== Vacuolar proteome of wild-type Saccharomyces cerevisiae BY4741 at stationary phase (1 to 403 of 1209) ==

Vacuoles were purified from wild-type baker's yeast grown to stationary phase and their proteins identified by label-free mass spectrometry. The yeast vacuole is the lysosome-like compartment where proteins are degraded and where ions, phosphate and metabolites are stored. This wild-type sample is the reference for a study of the retromer complex, which uses Vps35 to retrieve sorting receptors and other cargo from endosomes before they reach the vacuole.

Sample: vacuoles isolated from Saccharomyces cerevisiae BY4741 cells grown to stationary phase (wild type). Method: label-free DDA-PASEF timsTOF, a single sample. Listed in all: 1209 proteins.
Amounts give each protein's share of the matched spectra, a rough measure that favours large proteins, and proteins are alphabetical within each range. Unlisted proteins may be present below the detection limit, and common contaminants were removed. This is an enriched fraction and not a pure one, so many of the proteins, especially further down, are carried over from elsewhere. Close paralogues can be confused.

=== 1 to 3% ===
- TDH3: annotated in: cytoplasm and mitochondrion

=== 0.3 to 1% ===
- ACC1: annotated in: cytoplasm and endoplasmic reticulum
- AMS1: annotated in: vacuole
- APE3: annotated in: vacuole
- CDC19
- EFT1: annotated in: cytoplasm
- ENO2: annotated in: cytoplasm
- ERG6: annotated in: microsome and mitochondrion
- FAA1: annotated in: lipid droplet and cell membrane
- FAS2
- FRA1: annotated in: cytoplasm
- KAR2: annotated in: endoplasmic reticulum
- PDC1: annotated in: cytoplasm and nucleus
- PDI1: annotated in: endoplasmic reticulum
- PEP4: annotated in: vacuole
- PGK1: annotated in: cytoplasm and mitochondrion
- PMA1: annotated in: cell membrane
- PMC1: annotated in: vacuole
- SSA1: annotated in: cytoplasm and secreted
- SSC1: annotated in: mitochondrion
- TEF1: annotated in: cytoplasm and cytoskeleton
- TOR1: annotated in: cell membrane and vacuole
- URA2: annotated in: cytoplasm
- VMA1: annotated in: vacuole
- VMA2: annotated in: vacuole
- VMA4: annotated in: vacuole
- VPH1: annotated in: vacuole
- VPS1: annotated in: cytoplasm and cytoskeleton
- VPS13: annotated in: endosome membrane and mitochondrion
- VTC3: annotated in: vacuole and cytoplasm
- VTC4: annotated in: vacuole and cytoplasm
- YBT1: annotated in: vacuole
- YCF1: annotated in: vacuole

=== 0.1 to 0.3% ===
- AAT2: annotated in: cytoplasm and peroxisome
- ACH1: annotated in: cytoplasm
- ACO1: annotated in: mitochondrion and cytoplasm
- ACT1: annotated in: cytoplasm and cytoskeleton
- ADE13
- ADE2
- ADE3: annotated in: cytoplasm and nucleus
- ADE57: annotated in: cytoplasm
- ADE6: annotated in: cytoplasm
- ADH1: annotated in: cytoplasm
- ADK1: annotated in: cytoplasm and cytosol
- ADO1
- ADP1: annotated in: endoplasmic reticulum
- AIM6
- ALA1: annotated in: cytoplasm and mitochondrion
- ALD3: annotated in: cytoplasm
- ALD4: annotated in: mitochondrion
- ALD6: annotated in: cytoplasm
- APE1: annotated in: vacuole
- APE2: annotated in: periplasm and cytoplasm
- APE4: annotated in: cytoplasm and vacuole
- ASC1: annotated in: cytoplasm
- ATP1: annotated in: mitochondrion
- ATP2: annotated in: mitochondrion
- ATP3: annotated in: mitochondrion
- BEM2
- BMH1
- BPT1: annotated in: vacuole
- BZZ1: annotated in: cytoplasm and cytoskeleton
- CAB5: annotated in: endoplasmic reticulum and mitochondrion
- CBR1: annotated in: mitochondrion
- CCC1: annotated in: Golgi and vacuole
- CDC48: annotated in: microsome and endoplasmic reticulum
- CDC60: annotated in: cytoplasm
- CHC1: annotated in: cytoplasmic vesicle membrane and membrane
- CIT1: annotated in: mitochondrion
- COR1: annotated in: mitochondrion
- CPR1: annotated in: cytoplasm and nucleus
- CPS1: annotated in: vacuole
- CWH41: annotated in: endoplasmic reticulum
- CYS3: annotated in: cytoplasm
- CYS4
- DAP2: annotated in: vacuole
- DED1: annotated in: cytoplasm
- DOP1: annotated in: Golgi
- DPL1: annotated in: endoplasmic reticulum
- DPM1: annotated in: endoplasmic reticulum
- DUG1: annotated in: cytoplasm and mitochondrion
- ECM14: annotated in: vacuole and secreted
- EDE1: annotated in: cytoplasm
- EHT1
- EMC1: annotated in: endoplasmic reticulum
- ENO1: annotated in: cytoplasm
- ERG9: annotated in: endoplasmic reticulum and microsome
- FAA4: annotated in: lipid droplet
- FAS1
- FBA1
- FET5: annotated in: cell membrane
- FKS1: annotated in: mitochondrion and cell membrane
- GCN1: annotated in: cytoplasm
- GDI1: annotated in: cytoplasm
- GLK1
- GND1: annotated in: cytoplasm
- GPH1: annotated in: cytoplasm and cytosol
- GPM1: annotated in: cytoplasm and mitochondrion
- GPT2: annotated in: lipid droplet and endoplasmic reticulum
- GRS1: annotated in: cytoplasm and mitochondrion
- GSF2: annotated in: endoplasmic reticulum
- GTT1: annotated in: endoplasmic reticulum
- HBT1: annotated in: cytoplasm
- HFD1: annotated in: lipid droplet and mitochondrion
- HIS4
- HOM6
- HSP104: annotated in: cytoplasm and nucleus
- HSP26
- HSP30: annotated in: membrane
- HSP60: annotated in: mitochondrion
- HSP82: annotated in: cytoplasm
- HXK1
- HXK2
- HXT6: annotated in: membrane
- IDP1: annotated in: mitochondrion
- ILS1: annotated in: cytoplasm
- ILV3: annotated in: mitochondrion
- ILV5: annotated in: mitochondrion
- IMD3: annotated in: cytoplasm
- IML2: annotated in: cytoplasm and nucleus
- IPP1: annotated in: cytoplasm
- IST2: annotated in: cell membrane
- KAP123: annotated in: cytoplasm and nucleus
- KGD1: annotated in: mitochondrion
- KOG1: annotated in: cell membrane and vacuole
- KRE6: annotated in: Golgi
- LAP3: annotated in: cytoplasm and mitochondrion
- LCB1: annotated in: cytoplasm and endoplasmic reticulum
- LHS1: annotated in: endoplasmic reticulum
- LPD1: annotated in: mitochondrion
- LSB6: annotated in: cell membrane and vacuole
- LSP1: annotated in: cytoplasm and cell cortex
- MDH1: annotated in: mitochondrion
- MDM20: annotated in: cytoplasm
- MET6
- MIC60: annotated in: mitochondrion
- MMF1: annotated in: mitochondrion
- MNR2: annotated in: membrane
- MON2: annotated in: Golgi
- MRH1: annotated in: cell membrane and mitochondrion
- MSC1
- MSC7: annotated in: endoplasmic reticulum
- MYO3: annotated in: cytoplasm and cytoskeleton
- NCP1: annotated in: endoplasmic reticulum and mitochondrion
- NCR1: annotated in: vacuole
- NEO1: annotated in: endosome membrane and Golgi
- NOP56: annotated in: nucleus and nucleolus
- NUP170: annotated in: nucleus and nuclear pore complex
- NVJ2: annotated in: endoplasmic reticulum and nucleus
- OM45: annotated in: mitochondrion
- OYE2: annotated in: cytoplasm and nucleus
- PAB1: annotated in: cytoplasm and nucleus
- PCK1
- PCS60: annotated in: peroxisome
- PDB1: annotated in: mitochondrion
- PDR16: annotated in: lipid droplet and microsome membrane
- PDR5: annotated in: cell membrane
- PEP1: annotated in: Golgi and prevacuolar compartment membrane
- PEP3: annotated in: vacuole
- PEP5: annotated in: vacuole
- PET10: annotated in: lipid droplet and membrane
- PET9: annotated in: mitochondrion
- PFF1: annotated in: vacuole
- PFK1: annotated in: cytoplasm and mitochondrion
- PGI1: annotated in: cytoplasm and cytosol
- PGM2: annotated in: cytoplasm
- PHO8: annotated in: vacuole and cytoplasm
- PHO88: annotated in: endoplasmic reticulum and mitochondrion
- PHO91: annotated in: vacuole
- PIL1: annotated in: lipid droplet
- PMT2: annotated in: endoplasmic reticulum
- POM152: annotated in: nucleus and nuclear pore complex
- POR1: annotated in: mitochondrion
- PPN1: annotated in: vacuole and cytoplasm
- PRB1: annotated in: vacuole
- PRC1: annotated in: vacuole
- QCR2: annotated in: mitochondrion
- RAS2: annotated in: cell membrane
- RAV1: annotated in: endomembrane system
- RMD1: annotated in: cytoplasm
- RNR4: annotated in: nucleus
- RNY1: annotated in: vacuole and cytoplasm
- RPA190: annotated in: nucleus and nucleolus
- RPL20A: annotated in: cytoplasm
- RPL3: annotated in: cytoplasm
- RPL4A: annotated in: cytoplasm and nucleus
- RPL8B: annotated in: cytoplasm
- RPN2
- RPO21: annotated in: nucleus
- RPP0: annotated in: cytoplasm
- RPS2: annotated in: cytoplasm and nucleus
- RPS3: annotated in: cytoplasm
- RRP5: annotated in: nucleus and nucleolus
- RSP5: annotated in: cytoplasm and nucleus
- RTC5: annotated in: cytoplasm
- RTN1: annotated in: endoplasmic reticulum
- SAC1: annotated in: endoplasmic reticulum and Golgi
- SCP160: annotated in: endoplasmic reticulum and nucleus
- SCS2: annotated in: endoplasmic reticulum and nucleus
- SEC18: annotated in: cytoplasm
- SEC24: annotated in: cytoplasm and cytoplasmic vesicle
- SEC4: annotated in: cytoplasmic vesicle and secretory vesicle membrane
- SEC63: annotated in: endoplasmic reticulum and nucleus
- SEY1: annotated in: endoplasmic reticulum
- SHE10: annotated in: mitochondrion
- SHM2: annotated in: cytoplasm
- SIS1: annotated in: cytoplasm and nucleus
- SLM1: annotated in: cell membrane
- SPF1: annotated in: endoplasmic reticulum
- SPT16: annotated in: nucleus and chromosome
- SSA2: annotated in: cytoplasm and secreted
- SSB1: annotated in: cytoplasm
- SSE1: annotated in: cytoplasm
- STI1: annotated in: cytoplasm
- SYP1: annotated in: bud neck
- TAL1
- TCB1: annotated in: cell membrane and endoplasmic reticulum
- TCB2: annotated in: cell membrane and endoplasmic reticulum
- TCB3: annotated in: cell membrane and endoplasmic reticulum
- TDH1: annotated in: cytoplasm
- TGL1: annotated in: lipid droplet and membrane
- TGL3: annotated in: lipid droplet
- THS1: annotated in: cytoplasm
- TKL1
- TOP2: annotated in: nucleus
- TPI1
- TSA1: annotated in: cytoplasm
- TUF1: annotated in: mitochondrion
- UBA1: annotated in: cytoplasm and nucleus
- UGP1
- VAC8: annotated in: vacuole
- VAM6: annotated in: vacuole
- VAS1: annotated in: cytoplasm and mitochondrion
- VMA13: annotated in: vacuole
- VMA5: annotated in: vacuole
- VMA6: annotated in: vacuole
- VPS15: annotated in: Golgi and endosome membrane
- VPS16: annotated in: cytoplasm and vacuole
- VPS21: annotated in: endosome membrane and mitochondrion
- VPS30: annotated in: endosome membrane and vacuole
- VPS41: annotated in: vacuole
- VSB1: annotated in: vacuole
- VTC2: annotated in: vacuole and cytoplasm
- VTC5: annotated in: vacuole
- WTM1: annotated in: cytoplasm and nucleus
- XRN1: annotated in: cytoplasm and perinuclear region
- YEF3: annotated in: cytoplasm and cytosol
- YFR006W: annotated in: membrane
- YHR202W: annotated in: vacuole
- YIL108W: annotated in: cytoplasm
- YJU3: annotated in: lipid droplet and cytoplasm
- YMR160W
- YNL115C: annotated in: vacuole
- YPK9: annotated in: vacuole
- YPT1: annotated in: endoplasmic reticulum and Golgi
- YPT32: annotated in: Golgi
- YPT7: annotated in: late endosome and vacuole
- YVC1: annotated in: vacuole
- ZEO1: annotated in: cell membrane
- ZRC1: annotated in: vacuole

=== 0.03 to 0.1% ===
- ADE1
- ADE17: annotated in: cytoplasm and cytosol
- ADH3: annotated in: mitochondrion
- AHP1: annotated in: cytoplasm
- AIM9: annotated in: mitochondrion
- ALO1: annotated in: mitochondrion
- ARO1: annotated in: cytoplasm
- ARO8: annotated in: cytoplasm
- ARP2: annotated in: cytoplasm and cytoskeleton
- ATG22: annotated in: vacuole
- ATG27: annotated in: cytoplasmic vesicle membrane and Golgi
- ATP5: annotated in: mitochondrion
- AYR1: annotated in: lipid droplet and mitochondrion
- BAT1: annotated in: mitochondrion
- BBC1: annotated in: cytoplasm and cytoskeleton
- BCY1: annotated in: cytoplasm and nucleus
- CAM1: annotated in: cytoplasm and nucleus
- CDC12: annotated in: membrane and bud neck
- COX4: annotated in: mitochondrion
- CPR5: annotated in: endoplasmic reticulum
- CRP1
- CTR1: annotated in: cell membrane
- DAK1
- DED81: annotated in: cytoplasm and cytosol
- DNF2: annotated in: cell membrane
- DPS1: annotated in: cytoplasm
- ECM38: annotated in: vacuole
- ERG10: annotated in: cytoplasm and cytosol
- ERG27: annotated in: endoplasmic reticulum and lipid droplet
- ERO1: annotated in: endoplasmic reticulum
- FAT1: annotated in: lipid droplet and cell membrane
- FRS2: annotated in: cytoplasm
- FTH1: annotated in: vacuole
- GAS1: annotated in: cell membrane and secreted
- GAS3: annotated in: secreted and cell wall
- GDH1
- GLC7: annotated in: cytoplasm and nucleus
- GLR1: annotated in: cytoplasm and nucleus
- GUS1: annotated in: cytoplasm and mitochondrion
- HIS7
- HMG2: annotated in: endoplasmic reticulum and nucleus
- HSC82: annotated in: cytoplasm and mitochondrion
- HSP78: annotated in: mitochondrion
- IDH1: annotated in: mitochondrion
- IFA38: annotated in: endoplasmic reticulum
- INP54: annotated in: endoplasmic reticulum
- KES1: annotated in: cytoplasm and Golgi
- KRE5: annotated in: endoplasmic reticulum
- LST8: annotated in: cell membrane and vacuole
- MDH3: annotated in: peroxisome
- MDN1: annotated in: nucleus and nucleolus
- MHP1: annotated in: cytoplasm and cytoskeleton
- MNN2: annotated in: Golgi
- MNN5: annotated in: Golgi
- MVP1: annotated in: cytoplasm and endosome membrane
- MYO2: annotated in: bud neck and bud tip
- NIC96: annotated in: nucleus and nuclear pore complex
- NOP2: annotated in: nucleus and nucleolus
- NOP58: annotated in: nucleus and nucleolus
- NPT1: annotated in: cytoplasm and nucleus
- NSP1: annotated in: nucleus and nuclear pore complex
- NTE1: annotated in: endoplasmic reticulum and lipid droplet
- NUP145: annotated in: nucleus and nuclear pore complex
- NUP157: annotated in: nucleus and nuclear pore complex
- NUP192: annotated in: nucleus and nuclear pore complex
- NUS1: annotated in: endoplasmic reticulum and lipid droplet
- OLE1: annotated in: endoplasmic reticulum
- PDA1: annotated in: mitochondrion
- PDR15: annotated in: membrane
- PFK2: annotated in: cytoplasm and mitochondrion
- PNC1: annotated in: cytoplasm and nucleus
- PRD1: annotated in: cytoplasm
- PRP43: annotated in: nucleus
- PRX1: annotated in: mitochondrion
- PSA1: annotated in: cytoplasm
- RHO1: annotated in: cell membrane and endosome membrane
- RMD8: annotated in: membrane
- RNR2: annotated in: nucleus
- ROT2: annotated in: endoplasmic reticulum
- RPC53: annotated in: nucleus
- RPG1: annotated in: cytoplasm
- RPL17A: annotated in: cytoplasm
- RPL1A: annotated in: cytoplasm
- RPL23A: annotated in: cytoplasm
- RPL2B: annotated in: cytoplasm
- RPL7A: annotated in: cytoplasm
- RPN1
- RPN6
- RPS11A: annotated in: cytoplasm
- RPS14A: annotated in: cytoplasm and nucleus
- RPS15: annotated in: cytoplasm
- RPS17B: annotated in: cytoplasm
- RPS18A: annotated in: cytoplasm
- RPS1B: annotated in: cytoplasm
- RPS20: annotated in: cytoplasm
- RPS31: annotated in: cytoplasm and nucleus
- RPS5: annotated in: cytoplasm
- RPS7B: annotated in: cytoplasm and nucleus
- RPS8A: annotated in: cytoplasm
- RTN2: annotated in: endoplasmic reticulum
- RVB2: annotated in: nucleus and nucleoplasm
- SAH1
- SAR1: annotated in: cytoplasmic vesicle and copii-coated vesicle membrane
- SCL1: annotated in: cytoplasm and nucleus
- SDH1: annotated in: mitochondrion
- SEA4: annotated in: cytoplasm and vacuole
- SEC23: annotated in: cytoplasmic vesicle and copii-coated vesicle membrane
- SEC26: annotated in: cytoplasm and Golgi
- SEC53: annotated in: cytoplasm
- SES1: annotated in: cytoplasm and cytosol
- SHM1: annotated in: mitochondrion
- SIL1: annotated in: endoplasmic reticulum
- SOD1: annotated in: cytoplasm and mitochondrion
- SPE3
- SSA4: annotated in: cytoplasm
- SSO2: annotated in: membrane
- STE24: annotated in: endoplasmic reticulum
- SWH1: annotated in: Golgi and nucleus
- TGL5: annotated in: lipid droplet
- THR4
- TIM50: annotated in: mitochondrion
- TPS2: annotated in: cytoplasm
- TRR1: annotated in: cytoplasm and mitochondrion
- TSL1: annotated in: cytoplasm
- VBA4: annotated in: vacuole
- VMA10: annotated in: vacuole
- VMA16: annotated in: vacuole
- VNX1: annotated in: vacuole
- VPS3: annotated in: cytoplasm
- VPS33: annotated in: vacuole
- VPS34: annotated in: Golgi and endosome membrane
- VPS35: annotated in: membrane
- VPS62: annotated in: membrane
- WBP1: annotated in: endoplasmic reticulum
- YBR056W: annotated in: mitochondrion
- YCR023C: annotated in: membrane
- YDJ1: annotated in: cytoplasm and perinuclear region
- YJL132W: annotated in: membrane
- YKT6: annotated in: cell membrane
- YNL247W
- YPQ1: annotated in: vacuole
- YRO2: annotated in: membrane
- YTM1: annotated in: nucleus and nucleolus

Well-known vacuolar proteins rank near the top: the V-ATPase subunits VMA1, VMA2 and VPH1, the proteases PEP4, PRB1 and APE3, the transporters YCF1, YBT1 and PMC1, the polyphosphate polymerase subunits VTC3 and VTC4, and AMS1 and PHO8. Abundant glycolytic enzymes, ER chaperones such as KAR2 and PDI1, plasma-membrane PMA1 and mitochondrial HSP60, SSC1 and ATP2 are also high, so this is an enriched rather than a pure vacuole fraction.